NEAT1 RNA affinity purification from nuclei of hydroxyurea-treated human MCF7 cells compared with a control lncRNA probe

Hydroxyurea inhibits ribonucleotide reductase, which depletes deoxynucleotides and stalls DNA replication, causing replication stress. Paraspeckles, which are built on the long NEAT1_2 isoform, help protect cancer cells from this kind of stress. Treated MCF7 breast cancer cells were UV-crosslinked, and NEAT1 was purified from nuclear lysates with 5' probes and compared with pull-downs using probes against LINC00698.

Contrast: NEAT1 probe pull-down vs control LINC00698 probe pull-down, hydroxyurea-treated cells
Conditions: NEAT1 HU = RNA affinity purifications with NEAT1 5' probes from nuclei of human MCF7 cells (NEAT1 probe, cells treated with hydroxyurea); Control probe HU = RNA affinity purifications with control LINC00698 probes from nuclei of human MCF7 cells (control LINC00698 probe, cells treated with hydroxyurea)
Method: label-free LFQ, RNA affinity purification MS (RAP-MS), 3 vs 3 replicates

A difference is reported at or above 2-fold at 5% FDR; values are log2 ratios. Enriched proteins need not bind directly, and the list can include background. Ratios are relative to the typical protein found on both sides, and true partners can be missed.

Of 971 proteins compared, 6 were enriched.

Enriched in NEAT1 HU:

| gene | accession | protein | log2 ratio | replicates agreeing | q |
| --- | --- | --- | --- | --- | --- |
| FBXO11 | Q86XK2 | F-box only protein 11 | +3.7 | 3/3 | 0.01 |
| CSTF1 | Q05048 | Cleavage stimulation factor subunit 1 | +2.7 | 3/3 | 0.02 |
| CSTF3 | Q12996 | Cleavage stimulation factor subunit 3 | +2.6 | 3/3 | 0.02 |
| CSTF2 | P33240 | Cleavage stimulation factor subunit 2 | +2.5 | 3/3 | 0.01 |
| XRCC5 | P13010 | X-ray repair cross-complementing protein 5 | +1.9 | 3/3 | 0.03 |
| HNRNPK | P61978 | Heterogeneous nuclear ribonucleoprotein K | +1.6 | 3/3 | 0.02 |

Three subunits of cleavage stimulation factor (CSTF1, CSTF2 and CSTF3), which acts in the 3'-end cleavage and polyadenylation of RNA, lead the enriched set together with FBXO11. The Ku subunit XRCC5 and the paraspeckle protein HNRNPK are also enriched.